**leg1 (Protein LEG1 homolog) in Oncorhynchus mykiss**

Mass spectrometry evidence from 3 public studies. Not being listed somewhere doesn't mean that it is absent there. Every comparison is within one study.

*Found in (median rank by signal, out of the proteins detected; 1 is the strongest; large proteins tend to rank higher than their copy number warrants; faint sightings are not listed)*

- alevin — #240 of 2300 (1 study)
- coelomic fluid — #130 of 430 (1 study)
- posterior intestinal mucosa (Oncorhynchus mykiss with Yersinia ruckeri) — #1100 of 1700 (1 study)